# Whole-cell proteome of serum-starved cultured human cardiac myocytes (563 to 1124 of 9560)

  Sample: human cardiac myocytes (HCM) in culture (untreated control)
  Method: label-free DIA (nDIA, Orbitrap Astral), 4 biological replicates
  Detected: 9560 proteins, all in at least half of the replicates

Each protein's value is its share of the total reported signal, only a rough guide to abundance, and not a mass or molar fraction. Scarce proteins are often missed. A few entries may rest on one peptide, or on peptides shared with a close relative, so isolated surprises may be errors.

gene name,name,abundance (ppm)
NPEPPS,Puromycin-sensitive aminopeptidase,290
LRPPRC,"Leucine-rich PPR motif-containing protein, mitochondrial",290
CAPRIN1,Caprin-1,290
LCP1,Plastin-2,290
NAGK,N-acetyl-D-glucosamine kinase,290
RSL1D1,Ribosomal L1 domain-containing protein 1,290
SAR1A,Small COPII coat GTPase SAR1A,290
NIBAN2,Protein Niban 2,290
ARPC2,Actin-related protein 2/3 complex subunit 2,290
EPDR1,Mammalian ependymin-related protein 1,290
ARF6,ADP-ribosylation factor 6,290
HMGB2,High mobility group protein B2,290
PEA15,Astrocytic phosphoprotein PEA-15,290
GLUD1,"Glutamate dehydrogenase 1, mitochondrial",290
USP5,Ubiquitin carboxyl-terminal hydrolase 5,290
PPP2CA,Serine/threonine-protein phosphatase 2A catalytic subunit alpha isoform,290
SRP9,Signal recognition particle 9 kDa protein,280
GNAI2,Guanine nucleotide-binding protein G(i) subunit alpha-2,280
C1QBP,"Complement component 1 Q subcomponent-binding protein, mitochondrial",280
TXNDC12,Thioredoxin domain-containing protein 12,280
PGRMC2,Membrane-associated progesterone receptor component 2,280
EIF4H,Eukaryotic translation initiation factor 4H,280
ARCN1,Coatomer subunit delta,280
SCP2,Sterol carrier protein 2,280
RAC1,Ras-related C3 botulinum toxin substrate 1,280
H3-7,Histone H3-7,280
UFM1,Ubiquitin-fold modifier 1,280
ERLIN2,Erlin-2,280
SPTBN1,"Spectrin beta chain, non-erythrocytic 1",280
ATP1B3,Sodium/potassium-transporting ATPase subunit beta-3,280
ETF1,Eukaryotic peptide chain release factor subunit 1,280
COPB1,Coatomer subunit beta,280
SEC61B,Protein transport protein Sec61 subunit beta,280
EFTUD2,116 kDa U5 small nuclear ribonucleoprotein component,280
PSMD2,26S proteasome non-ATPase regulatory subunit 2,280
ACAT1,"Acetyl-CoA acetyltransferase, mitochondrial",280
ATAD3A,ATPase family AAA domain-containing protein 3A,280
TOP1MT,"DNA topoisomerase I, mitochondrial",280
ATP1A2,Sodium/potassium-transporting ATPase subunit alpha-2,270
TMED7,Transmembrane emp24 domain-containing protein 7,270
RPS10P5,Putative ribosomal protein eS10-like,270
SARS1,"Serine--tRNA ligase, cytoplasmic",270
HYOU1,Hypoxia up-regulated protein 1,270
SETSIP,Protein SETSIP,270
EIF3G,Eukaryotic translation initiation factor 3 subunit G,270
NAMPT,Nicotinamide phosphoribosyltransferase,270
DDX1,ATP-dependent RNA helicase DDX1,270
HLA-A,"HLA class I histocompatibility antigen, A alpha chain",270
HDGF,Hepatoma-derived growth factor,270
EIF3A,Eukaryotic translation initiation factor 3 subunit A,270
HSD17B4,Peroxisomal multifunctional enzyme type 2,270
SEC11A,Signal peptidase complex catalytic subunit SEC11A,270
COX5A,"Cytochrome c oxidase subunit 5A, mitochondrial",270
FABP5,Fatty acid-binding protein 5,270
DDX39B,Spliceosome RNA helicase DDX39B,270
LAMTOR1,Ragulator complex protein LAMTOR1,270
CYCS,Cytochrome c,270
CAPG,Macrophage-capping protein,260
IFITM3,Interferon-induced transmembrane protein 3,260
MATR3,Matrin-3,260
BSG,Basigin,260
SNRPD2,Small nuclear ribonucleoprotein Sm D2,260
PPP1R7,Protein phosphatase 1 regulatory subunit 7,260
EIF1AY,"Eukaryotic translation initiation factor 1A, Y-chromosomal",260
STRAP,Serine-threonine kinase receptor-associated protein,260
KHDRBS1,"KH domain-containing, RNA-binding, signal transduction-associated protein 1",260
SQOR,"Sulfide:quinone oxidoreductase, mitochondrial",260
GBE1,"1,4-alpha-glucan-branching enzyme",260
SPCS3,Signal peptidase complex subunit 3,260
SNX9,Sorting nexin-9,260
FBL,rRNA 2'-O-methyltransferase fibrillarin,260
FKBP3,Peptidyl-prolyl cis-trans isomerase FKBP3,260
VARS1,Valine--tRNA ligase,260
SCARB2,Lysosome membrane protein 2,260
GPNMB,Transmembrane glycoprotein NMB,260
PLOD1,"Procollagen-lysine,2-oxoglutarate 5-dioxygenase 1",260
PSMC2,26S proteasome regulatory subunit 7,260
GLOD4,Glyoxalase domain-containing protein 4,260
MTPN,Myotrophin,250
RAB1A,Ras-related protein Rab-1A,250
USO1,General vesicular transport factor p115,250
ARL3,ADP-ribosylation factor-like protein 3,250
PSMD11,26S proteasome non-ATPase regulatory subunit 11,250
PDCD6IP,Programmed cell death 6-interacting protein,250
ELOB,Elongin-B,250
HSD17B12,Very-long-chain 3-oxoacyl-CoA reductase,250
EHD1,EH domain-containing protein 1,250
ARPC3,Actin-related protein 2/3 complex subunit 3,250
PFKL,"ATP-dependent 6-phosphofructokinase, liver type",250
TMED10,Transmembrane emp24 domain-containing protein 10,250
ATP1A3,Sodium/potassium-transporting ATPase subunit alpha-3,250
CYC1,"Cytochrome c1, heme protein, mitochondrial",250
EIF2S3,Eukaryotic translation initiation factor 2 subunit 3,250
CORO1B,Coronin-1B,250
HP1BP3,Heterochromatin protein 1-binding protein 3,250
RTCB,RNA-splicing ligase RtcB homolog,250
AP2B1,AP-2 complex subunit beta,250
ADD1,Alpha-adducin,250
SNX3,Sorting nexin-3,250
SNU13,NHP2-like protein 1,250
ALYREF,THO complex subunit 4,250
GGH,Gamma-glutamyl hydrolase,250
AK3,"GTP:AMP phosphotransferase AK3, mitochondrial",250
PSMD14,26S proteasome non-ATPase regulatory subunit 14,250
FEN1,Flap endonuclease 1,250
COL6A2,Collagen alpha-2(VI) chain,250
TMEM43,Transmembrane protein 43,250
GFPT1,Glutamine--fructose-6-phosphate aminotransferase [isomerizing] 1,250
MAGOHB,Protein mago nashi homolog 2,250
SF3B3,Splicing factor 3B subunit 3,250
ADK,Adenosine kinase,250
SERPINB6,Serpin B6,240
B2M,Beta-2-microglobulin,240
VPS26A,Vacuolar protein sorting-associated protein 26A,240
EIF2S1,Eukaryotic translation initiation factor 2 subunit 1,240
RPL32,Large ribosomal subunit protein eL32,240
FBLL1,RNA 2'-O-methyltransferase FBLL1,240
AIMP1,Aminoacyl tRNA synthase complex-interacting multifunctional protein 1,240
PRMT8,Protein arginine N-methyltransferase 8,240
SSRP1,FACT complex subunit SSRP1,240
COPE,Coatomer subunit epsilon,240
TMX1,Thioredoxin-related transmembrane protein 1,240
BRSK1,Serine/threonine-protein kinase BRSK1,240
DDB1,DNA damage-binding protein 1,240
RPL39/RPL39P5,Large ribosomal subunit protein eL39,240
CPNE5,Copine-5,240
ATP2A2,Sarcoplasmic/endoplasmic reticulum calcium ATPase 2,240
GART,Trifunctional purine biosynthetic protein adenosine-3,240
COPG1,Coatomer subunit gamma-1,240
MAPRE1,Microtubule-associated protein RP/EB family member 1,240
SLC25A1,"Tricarboxylate transport protein, mitochondrial",240
EIF3C,Eukaryotic translation initiation factor 3 subunit C,240
PSME2,Proteasome activator complex subunit 2,240
OTUB1,Ubiquitin thioesterase OTUB1,240
G3BP1,Ras GTPase-activating protein-binding protein 1,240
SRP14,Signal recognition particle 14 kDa protein,240
KRT6A,"Keratin, type II cytoskeletal 6A",240
PRMT1,Protein arginine N-methyltransferase 1,240
CMPK1,UMP-CMP kinase,240
VAMP3,Vesicle-associated membrane protein 3,240
GSN,Gelsolin,240
HACD3,Very-long-chain (3R)-3-hydroxyacyl-CoA dehydratase 3,230
TXNL1,Thioredoxin-like protein 1,230
PSMD5,26S proteasome non-ATPase regulatory subunit 5,230
EIF4B,Eukaryotic translation initiation factor 4B,230
SF3B2,Splicing factor 3B subunit 2,230
HNRNPR,Heterogeneous nuclear ribonucleoprotein R,230
UBE2K,Ubiquitin-conjugating enzyme E2 K,230
ERH,Enhancer of rudimentary homolog,230
UQCRC1,"Cytochrome b-c1 complex subunit 1, mitochondrial",230
LSM3,U6 snRNA-associated Sm-like protein LSm3,230
BASP1,Brain acid soluble protein 1,230
HNRNPH3,Heterogeneous nuclear ribonucleoprotein H3,230
PSMC6,26S proteasome regulatory subunit 10B,230
ELAVL4,ELAV-like protein 4,230
NPC2,NPC intracellular cholesterol transporter 2,230
TNPO1,Transportin-1,230
TRIM28,Transcription intermediary factor 1-beta,230
MBOAT7,Membrane-bound acylglycerophosphatidylinositol O-acyltransferase MBOAT7,230
GMPS,GMP synthase [glutamine-hydrolyzing],230
FLNB,Filamin-B,230
DCTN2,Dynactin subunit 2,230
CTBP2,C-terminal-binding protein 2,230
PARVA,Alpha-parvin,230
FKBP9,Peptidyl-prolyl cis-trans isomerase FKBP9,230
WARS1,"Tryptophan--tRNA ligase, cytoplasmic",230
MGST2,Microsomal glutathione S-transferase 2,230
LMNB2,Lamin-B2,230
REEP5,Receptor expression-enhancing protein 5,230
DYNLL2,"Dynein light chain 2, cytoplasmic",230
ECHS1,"Enoyl-CoA hydratase, mitochondrial",230
EDF1,Endothelial differentiation-related factor 1,230
ASAH1,Acid ceramidase,230
ATP6V1B2,"V-type proton ATPase subunit B, brain isoform",230
CDC37,Hsp90 co-chaperone Cdc37,230
NEDD8,Ubiquitin-like protein NEDD8,220
RALY,RNA-binding protein Raly,220
TIMM8A,Mitochondrial import inner membrane translocase subunit Tim8 A,220
PSMC4,26S proteasome regulatory subunit 6B,220
SRPRB,Signal recognition particle receptor subunit beta,220
PSMD1,26S proteasome non-ATPase regulatory subunit 1,220
SFXN1,Sideroflexin-1,220
MACROH2A1,Core histone macro-H2A.1,220
FHL1,Four and a half LIM domains protein 1,220
ELOC,Elongin-C,220
RPL37A,Large ribosomal subunit protein eL43,220
HNRNPA0,Heterogeneous nuclear ribonucleoprotein A0,220
MARS1,"Methionine--tRNA ligase, cytoplasmic",220
HSD17B10,3-hydroxyacyl-CoA dehydrogenase type-2,220
ETFB,Electron transfer flavoprotein subunit beta,220
PSMB6,Proteasome subunit beta type-6,220
FUBP1,Far upstream element-binding protein 1,220
PSMB7,Proteasome subunit beta type-7,220
FH,"Fumarate hydratase, mitochondrial",220
FDPS,Farnesyl pyrophosphate synthase,220
ACADVL,"Very long-chain specific acyl-CoA dehydrogenase, mitochondrial",220
ACAA2,"3-ketoacyl-CoA thiolase, mitochondrial",220
LMNB1,Lamin-B1,220
BCAP31,B-cell receptor-associated protein 31,220
SLC2A1,"Solute carrier family 2, facilitated glucose transporter member 1",220
RAD23A,UV excision repair protein RAD23 homolog A,220
GPX1,Glutathione peroxidase 1,220
UBE2L3,Ubiquitin-conjugating enzyme E2 L3,220
HM13,Signal peptide peptidase,220
G3BP2,Ras GTPase-activating protein-binding protein 2,220
GDI1,Rab GDP dissociation inhibitor alpha,210
PALLD,Palladin,210
SLC25A11,Mitochondrial 2-oxoglutarate/malate carrier protein,210
AP1B1,AP-1 complex subunit beta-1,210
LAMTOR5,Ragulator complex protein LAMTOR5,210
COPZ1,Coatomer subunit zeta-1,210
ACTR1A,Alpha-centractin,210
EPHX1,Epoxide hydrolase 1,210
PSMD8,26S proteasome non-ATPase regulatory subunit 8,210
SRSF6,Serine/arginine-rich splicing factor 6,210
ATL3,Atlastin-3,210
FARSA,Phenylalanine--tRNA ligase alpha subunit,210
CTSA,Lysosomal protective protein,210
QARS1,Glutamine--tRNA ligase,210
BLMH,Bleomycin hydrolase,210
PDAP1,28 kDa heat- and acid-stable phosphoprotein,210
SURF4,Surfeit locus protein 4,210
JPT1,Jupiter microtubule associated homolog 1,210
SLIRP,"SRA stem-loop-interacting RNA-binding protein, mitochondrial",210
CPNE1,Copine-1,210
KARS1,Lysine--tRNA ligase,210
PTMA,Prothymosin alpha,210
PSMB4,Proteasome subunit beta type-4,210
DHCR7,7-dehydrocholesterol reductase,210
CAD,Multifunctional protein CAD,210
PTPA,Serine/threonine-protein phosphatase 2A activator,210
SRSF2,Serine/arginine-rich splicing factor 2,210
TMX3,Protein disulfide-isomerase TMX3,200
SNX1,Sorting nexin-1,200
CCDC88C,Protein Daple,200
MAPK1,Mitogen-activated protein kinase 1,200
EPRS1,Bifunctional glutamate/proline--tRNA ligase,200
PDCD5,Programmed cell death protein 5,200
HARS1,"Histidine--tRNA ligase, cytoplasmic",200
PPP1CB,Serine/threonine-protein phosphatase PP1-beta catalytic subunit,200
SYPL1,Synaptophysin-like protein 1,200
NUDT21,Cleavage and polyadenylation specificity factor subunit 5,200
CAVIN3,Caveolae-associated protein 3,200
NT5E,5'-nucleotidase,200
ATP5PF,"ATP synthase peripheral stalk subunit F6, mitochondrial",200
XPO1,Exportin-1,200
PNP,Purine nucleoside phosphorylase,200
ETFA,"Electron transfer flavoprotein subunit alpha, mitochondrial",200
PSMD3,26S proteasome non-ATPase regulatory subunit 3,200
DNM1L,Dynamin-1-like protein,200
MYO1B,Unconventional myosin-Ib,200
FARSB,Phenylalanine--tRNA ligase beta subunit,200
SNRPE,Small nuclear ribonucleoprotein E,200
PCYOX1,Prenylcysteine oxidase 1,200
ATP5F1D,"ATP synthase F(1) complex subunit delta, mitochondrial",200
NNMT,Nicotinamide N-methyltransferase,200
COX7A2,"Cytochrome c oxidase subunit 7A2, mitochondrial",200
SCAMP3,Secretory carrier-associated membrane protein 3,200
DDX21,Nucleolar RNA helicase 2,200
AIMP2,Aminoacyl tRNA synthase complex-interacting multifunctional protein 2,200
PLBD2,Putative phospholipase B-like 2,200
ARPC5L,Actin-related protein 2/3 complex subunit 5-like protein,200
HNRNPF,Heterogeneous nuclear ribonucleoprotein F,200
MOXD1,DBH-like monooxygenase protein 1,200
YARS1,"Tyrosine--tRNA ligase, cytoplasmic",200
ALDH9A1,4-trimethylaminobutyraldehyde dehydrogenase,200
ALDH2,"Aldehyde dehydrogenase, mitochondrial",190
LANCL1,Glutathione S-transferase LANCL1,190
CRIP1,Cysteine-rich protein 1,190
MYO1C,Unconventional myosin-Ic,190
PCMT1,Protein-L-isoaspartate(D-aspartate) O-methyltransferase,190
RRAS,Ras-related protein R-Ras,190
LARS1,"Leucine--tRNA ligase, cytoplasmic",190
PSMA2,Proteasome subunit alpha type-2,190
YBX3,Y-box-binding protein 3,190
VPS4B,Vacuolar protein sorting-associated protein 4B,190
DAD1,Dolichyl-diphosphooligosaccharide--protein glycosyltransferase subunit DAD1,190
DYNC1I2,Cytoplasmic dynein 1 intermediate chain 2,190
HDAC1,Histone deacetylase 1,190
MLEC,Malectin,190
PSME3,Proteasome activator complex subunit 3,190
ACO1,Cytoplasmic aconitate hydratase,190
CNIH4,Protein cornichon homolog 4,190
LYPLA1,Acyl-protein thioesterase 1,190
DPM1,Dolichol-phosphate mannosyltransferase subunit 1,190
UBE2M,NEDD8-conjugating enzyme Ubc12,190
SNRPD1,Small nuclear ribonucleoprotein Sm D1,190
PGLS,6-phosphogluconolactonase,190
EIF3J,Eukaryotic translation initiation factor 3 subunit J,190
UQCRC2,"Cytochrome b-c1 complex subunit 2, mitochondrial",190
NSF,Vesicle-fusing ATPase,190
ARL8B,ADP-ribosylation factor-like protein 8B,190
RAB6B,Ras-related protein Rab-6B,190
GSR,"Glutathione reductase, mitochondrial",190
CRYZ,Quinone oxidoreductase,190
BZW2,eIF5-mimic protein 1,190
CSNK2A1,Casein kinase II subunit alpha,190
DNM2,Dynamin-2,190
PDLIM1,PDZ and LIM domain protein 1,190
CUTA,Protein CutA,190
PFN2,Profilin-2,190
GSTM5,Glutathione S-transferase Mu 5,190
PLOD3,Multifunctional procollagen lysine hydroxylase and glycosyltransferase LH3,190
TBCA,Tubulin-specific chaperone A,180
GNS,N-acetylglucosamine-6-sulfatase,180
ELAVL1,ELAV-like protein 1,180
CFL2,Cofilin-2,180
RTN3,Reticulon-3,180
EHD3,EH domain-containing protein 3,180
EIF3I,Eukaryotic translation initiation factor 3 subunit I,180
AP2M1,AP-2 complex subunit mu,180
TMEM33,Transmembrane protein 33,180
ENAH,Protein enabled homolog,180
ASNS,Asparagine synthetase [glutamine-hydrolyzing],180
EIF3K,Eukaryotic translation initiation factor 3 subunit K,180
ATOX1,Copper transport protein ATOX1,180
GLRX,Glutaredoxin-1,180
PRPS2,Ribose-phosphate pyrophosphokinase 2,180
RBM8A,RNA-binding protein 8A,180
FKBP4,Peptidyl-prolyl cis-trans isomerase FKBP4,180
UBQLN2,Ubiquilin-2,180
PAPSS2,Bifunctional 3'-phosphoadenosine 5'-phosphosulfate synthase 2,180
AARS1,"Alanine--tRNA ligase, cytoplasmic",180
LAMTOR4,Ragulator complex protein LAMTOR4,180
MCTS1,Malignant T-cell-amplified sequence 1,180
EIF3L,Eukaryotic translation initiation factor 3 subunit L,180
OXSR1,Serine/threonine-protein kinase OSR1,180
INS-IGF2/INS,"Insulin, isoform 2",180
DLST,"Dihydrolipoyllysine-residue succinyltransferase component of 2-oxoglutarate dehydrogenase complex, mitochondrial",180
MAT2B,Methionine adenosyltransferase 2 subunit beta,180
AK2,"Adenylate kinase 2, mitochondrial",180
LXN,Latexin,180
SDCBP,Syntenin-1,180
RTRAF,"RNA transcription, translation and transport factor protein",180
PPP2R2A,Serine/threonine-protein phosphatase 2A 55 kDa regulatory subunit B alpha isoform,180
ABCF1,ATP-binding cassette sub-family F member 1,180
KIF5C,Kinesin heavy chain isoform 5C,180
CYFIP1,Cytoplasmic FMR1-interacting protein 1,180
MAP1B,Microtubule-associated protein 1B,180
AHSA1,Activator of 90 kDa heat shock protein ATPase homolog 1,180
SEC23A,Protein transport protein Sec23A,180
IKBIP,Inhibitor of nuclear factor kappa-B kinase-interacting protein,180
KIF5B,Kinesin-1 heavy chain,180
COX6C,Cytochrome c oxidase subunit 6C,180
MANF,Mesencephalic astrocyte-derived neurotrophic factor,180
TAGLN3,Transgelin-3,180
RHEB,GTP-binding protein Rheb,180
ADSS2,Adenylosuccinate synthetase isozyme 2,180
MOGS,Mannosyl-oligosaccharide glucosidase,180
APEH,Acylamino-acid-releasing enzyme,180
EIF4A3,Eukaryotic initiation factor 4A-III,180
SLC25A4,ADP/ATP translocase 1,180
DYNLRB1,Dynein light chain roadblock-type 1,180
DPY30,Protein dpy-30 homolog,180
TRIM25,E3 ubiquitin/ISG15 ligase TRIM25,180
FUS,RNA-binding protein FUS,180
CTNNA1,Catenin alpha-1,180
NDUFV2,"NADH dehydrogenase [ubiquinone] flavoprotein 2, mitochondrial",180
NDUFS3,"NADH dehydrogenase [ubiquinone] iron-sulfur protein 3, mitochondrial",180
DYNC1LI2,Cytoplasmic dynein 1 light intermediate chain 2,180
CAMK2D,Calcium/calmodulin-dependent protein kinase type II subunit delta,180
TBCB,Tubulin-folding cofactor B,180
PSMD6,26S proteasome non-ATPase regulatory subunit 6,180
CBX3,Chromobox protein homolog 3,180
DYNLL1,"Dynein light chain 1, cytoplasmic",170
MAP4K4,Mitogen-activated protein kinase kinase kinase kinase 4,170
PAFAH1B3,Platelet-activating factor acetylhydrolase IB subunit alpha1,170
CPNE3,Copine-3,170
EMD,Emerin,170
DDX3X,ATP-dependent RNA helicase DDX3X,170
ARL6IP5,PRA1 family protein 3,170
UQCRB,Cytochrome b-c1 complex subunit 7,170
ABCE1,ATP-binding cassette sub-family E member 1,170
LTA4H,Leukotriene A-4 hydrolase,170
CD9,CD9 antigen,170
SNRPA1,U2 small nuclear ribonucleoprotein A',170
ATP6V1E1,V-type proton ATPase subunit E 1,170
GPD2,"Glycerol-3-phosphate dehydrogenase, mitochondrial",170
MAPK3,Mitogen-activated protein kinase 3,170
HMOX1,Heme oxygenase 1,170
PRDM8,PR domain zinc finger protein 8,170
ATP6V0D1,V-type proton ATPase subunit d 1,170
MYL3,Myosin light chain 3,170
TPP1,Tripeptidyl-peptidase 1,170
TARS1,"Threonine--tRNA ligase 1, cytoplasmic",170
DEK,Protein DEK,170
JPT2,Jupiter microtubule associated homolog 2,170
NUDT5,ADP-sugar pyrophosphatase,170
CD63,CD63 antigen,170
GRHPR,Glyoxylate reductase/hydroxypyruvate reductase,170
MRPS27,Small ribosomal subunit protein mS27,170
MGST3,"Glutathione S-transferase 3, mitochondrial",170
MAPK1IP1L,MAPK-interacting and spindle-stabilizing protein-like,170
PCNA,Proliferating cell nuclear antigen,170
MTCH2,Mitochondrial carrier homolog 2,170
PDLIM5,PDZ and LIM domain protein 5,170
PRMT5,Protein arginine N-methyltransferase 5,170
DNAJB11,DnaJ homolog subfamily B member 11,170
PRPS1,Ribose-phosphate pyrophosphokinase 1,170
HPRT1,Hypoxanthine-guanine phosphoribosyltransferase,170
NUDC,Nuclear migration protein nudC,170
GET3,ATPase GET3,170
PGM1,Phosphoglucomutase-1,170
EIF3M,Eukaryotic translation initiation factor 3 subunit M,170
ADSL,Adenylosuccinate lyase,170
ERGIC1,Endoplasmic reticulum-Golgi intermediate compartment protein 1,170
EIF3D,Eukaryotic translation initiation factor 3 subunit D,170
GSTK1,Glutathione S-transferase kappa 1,170
CTSC,Dipeptidyl peptidase 1,170
ZNF207,BUB3-interacting and GLEBS motif-containing protein ZNF207,170
RO60,RNA-binding protein RO60,170
EPB41L2,Band 4.1-like protein 2,170
EML4,Echinoderm microtubule-associated protein-like 4,170
NRAS,GTPase NRas,170
EFHD2,EF-hand domain-containing protein D2,170
NES,Nestin,170
IDH2,"Isocitrate dehydrogenase [NADP], mitochondrial",170
UBE2N,Ubiquitin-conjugating enzyme E2 N,170
MPDU1,Mannose-P-dolichol utilization defect 1 protein,170
RAB14,Ras-related protein Rab-14,160
GPX8,Probable glutathione peroxidase 8,160
EIF3H,Eukaryotic translation initiation factor 3 subunit H,160
SUCLG2,"Succinate--CoA ligase [GDP-forming] subunit beta, mitochondrial",160
EIF3E,Eukaryotic translation initiation factor 3 subunit E,160
TARDBP,TAR DNA-binding protein 43,160
PRXL2A,Peroxiredoxin-like 2A,160
CPSF6,Cleavage and polyadenylation specificity factor subunit 6,160
PSMD4,26S proteasome non-ATPase regulatory subunit 4,160
GNB1,Guanine nucleotide-binding protein G(I)/G(S)/G(T) subunit beta-1,160
ACO2,"Aconitate hydratase, mitochondrial",160
SSBP1,"Single-stranded DNA-binding protein, mitochondrial",160
NUCB1,Nucleobindin-1,160
SRP72,Signal recognition particle subunit SRP72,160
SF3B1,Splicing factor 3B subunit 1,160
TFG,Protein TFG,160
NANS,N-acetylneuraminate-9-phosphate synthase,160
UGGT1,UDP-glucose:glycoprotein glucosyltransferase 1,160
AP3B1,AP-3 complex subunit beta-1,160
DTYMK,Thymidylate kinase,160
RCN3,Reticulocalbin-3,160
UFL1,E3 UFM1-protein ligase 1,160
IMMT,MICOS complex subunit MIC60,160
PRKAR1A,cAMP-dependent protein kinase type I-alpha regulatory subunit,160
ATP5MF,"ATP synthase F(0) complex subunit f, mitochondrial",160
ALDH18A1,Delta-1-pyrroline-5-carboxylate synthase,160
RANGAP1,Ran GTPase-activating protein 1,160
ASPH,Aspartyl/asparaginyl beta-hydroxylase,160
PSMB5,Proteasome subunit beta type-5,160
CYB5R1,NADH-cytochrome b5 reductase 1,160
SARNP,SAP domain-containing ribonucleoprotein,160
EIF1B,Eukaryotic translation initiation factor 1b,160
PPA2,"Inorganic pyrophosphatase 2, mitochondrial",160
SUGT1,Protein SGT1 homolog,160
ACTN2,Alpha-actinin-2,160
NOP56,Nucleolar protein 56,160
PTMS,Parathymosin,160
SUCLG1,"Succinate--CoA ligase [ADP/GDP-forming] subunit alpha, mitochondrial",160
SF3A3,Splicing factor 3A subunit 3,160
KRT18,"Keratin, type I cytoskeletal 18",160
COLGALT1,Procollagen galactosyltransferase 1,160
GLB1,Beta-galactosidase,160
SH3GL2,Endophilin-A1,160
UFD1,Ubiquitin recognition factor in ER-associated degradation protein 1,160
DHX15,ATP-dependent RNA helicase DHX15,160
U2AF1,Splicing factor U2AF 35 kDa subunit,160
CARS1,"Cysteine--tRNA ligase, cytoplasmic",160
H2AC21,Histone H2A type 2-B,160
EZR,Ezrin,160
MTDH,Protein LYRIC,160
PSMD7,26S proteasome non-ATPase regulatory subunit 7,160
HMGA2,High mobility group protein HMGI-C,160
ME2,"NAD-dependent malic enzyme, mitochondrial",160
SAFB2,Scaffold attachment factor B2,150
ANXA7,Annexin A7,150
SLC1A5,Neutral amino acid transporter B(0),150
PAFAH1B1,Platelet-activating factor acetylhydrolase IB subunit beta,150
GAA,Lysosomal alpha-glucosidase,150
DLD,"Dihydrolipoyl dehydrogenase, mitochondrial",150
SLC3A2,Amino acid transporter heavy chain SLC3A2,150
SRRM2,Serine/arginine repetitive matrix protein 2,150
IPO9,Importin-9,150
FAM3C,Protein FAM3C,150
NASP,Nuclear autoantigenic sperm protein,150
EIF4E,Eukaryotic translation initiation factor 4E,150
NOP58,Nucleolar protein 58,150
ILK,Scaffold protein ILK,150
PDHB,"Pyruvate dehydrogenase E1 component subunit beta, mitochondrial",150
SCCPDH,Saccharopine dehydrogenase-like oxidoreductase,150
EEA1,Early endosome antigen 1,150
TPM1,Tropomyosin alpha-1 chain,150
DDAH1,"N(G),N(G)-dimethylarginine dimethylaminohydrolase 1",150
CNN3,Calponin-3,150
PDIA5,Protein disulfide-isomerase A5,150
NDUFA2,NADH dehydrogenase [ubiquinone] 1 alpha subcomplex subunit 2,150
SYNE1,Nesprin-1,150
AKR1D1,Aldo-keto reductase family 1 member D1,150
PDHA1,"Pyruvate dehydrogenase E1 component subunit alpha, somatic form, mitochondrial",150
GSPT2,Eukaryotic peptide chain release factor GTP-binding subunit ERF3B,150
TRAM1,Translocating chain-associated membrane protein 1,150
AHCYL1,S-adenosylhomocysteine hydrolase-like protein 1,150
FERMT2,Fermitin family homolog 2,150
TPP2,Tripeptidyl-peptidase 2,150
ARL1,ADP-ribosylation factor-like protein 1,150
CYB5B,Cytochrome b5 type B,150
KPNA3,Importin subunit alpha-4,150
ALDH7A1,Alpha-aminoadipic semialdehyde dehydrogenase,150
ACSL3,Fatty acid CoA ligase Acsl3,150
PGRMC1,Membrane-associated progesterone receptor component 1,150
NUP93,Nuclear pore complex protein Nup93,150
PLD3,5'-3' exonuclease PLD3,150
H1-0,Histone H1.0,150
CARHSP1,Calcium-regulated heat-stable protein 1,150
SBDS,Ribosome maturation protein SBDS,150
PFKM,"ATP-dependent 6-phosphofructokinase, muscle type",150
LARP1,La-related protein 1,150
PSMD9,26S proteasome non-ATPase regulatory subunit 9,150
KTN1,Kinectin,150
FDXR,"NADPH:adrenodoxin oxidoreductase, mitochondrial",150
TOMM6,Mitochondrial import receptor subunit TOM6 homolog,150
CNPY2,Protein canopy homolog 2,150
ATP6V1B1,"V-type proton ATPase subunit B, kidney isoform",150
LDHAL6B,L-lactate dehydrogenase A-like 6B,150
SLC16A3,Monocarboxylate transporter 4,150
AIFM1,"Apoptosis-inducing factor 1, mitochondrial",150
MRPL12,Large ribosomal subunit protein bL12m,150
OAT,"Ornithine aminotransferase, mitochondrial",150
FLOT2,Flotillin-2,150
EIF2AK2,"Interferon-induced, double-stranded RNA-activated protein kinase",150
ARL8A,ADP-ribosylation factor-like protein 8A,150
PI4KA,Phosphatidylinositol 4-kinase alpha,150
ERLIN1,Erlin-1,140
TNPO2,Transportin-2,140
PRRC1,Protein PRRC1,140
HADH,"Hydroxyacyl-coenzyme A dehydrogenase, mitochondrial",140
ARPC1A,Actin-related protein 2/3 complex subunit 1A,140
DDX50,ATP-dependent RNA helicase DDX50,140
REXO2,"Oligoribonuclease, mitochondrial",140
ALCAM,CD166 antigen,140
PPT1,Palmitoyl-protein thioesterase 1,140
STAG3,Cohesin subunit SA-3,140
OSTF1,Osteoclast-stimulating factor 1,140
SACM1L,Phosphatidylinositol-3-phosphatase SAC1,140
HIBADH,"3-hydroxyisobutyrate dehydrogenase, mitochondrial",140
HDGFL2,Hepatoma-derived growth factor-related protein 2,140
GNA11,Guanine nucleotide-binding protein subunit alpha-11,140
RNPEP,Aminopeptidase B,140
MOB1B,MOB kinase activator 1B,140
P4HA2,Prolyl 4-hydroxylase subunit alpha-2,140
SEC24D,Protein transport protein Sec24D,140
GNPDA1,Glucosamine-6-phosphate deaminase 1,140
MESD,LRP chaperone MESD,140
FKBP2,Peptidyl-prolyl cis-trans isomerase FKBP2,140
CTNNB1,Catenin beta-1,140
STAU1,Double-stranded RNA-binding protein Staufen homolog 1,140
TOP1,DNA topoisomerase 1,140
SLC4A7,Sodium bicarbonate cotransporter 3,140
FIS1,Mitochondrial fission 1 protein,140
EIF4G2,Eukaryotic translation initiation factor 4 gamma 2,140
TUBA4A,Tubulin alpha-4A chain,140
AP1G1,AP-1 complex subunit gamma-1,140
UBAP2L,Ubiquitin-associated protein 2-like,140
DBNL,Drebrin-like protein,140